Title: Bos taurus PROC – Vitamin K-dependent protein C

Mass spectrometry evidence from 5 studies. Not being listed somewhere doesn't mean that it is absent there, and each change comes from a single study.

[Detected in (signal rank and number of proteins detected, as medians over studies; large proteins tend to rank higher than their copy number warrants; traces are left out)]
- blood serum — no. 84 of 400 (1 study)
- long bone — no. 58 of 90 (1 study)
- vitreous humor — no. 810 of 1200 (1 study)

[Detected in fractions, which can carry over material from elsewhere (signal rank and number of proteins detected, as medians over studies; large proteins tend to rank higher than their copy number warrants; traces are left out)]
- fetal bovine serum, small extracellular vesicles — no. 100 of 800 (1 study)
- bone, guanidine HCl extract — no. 140 of 620 (1 study)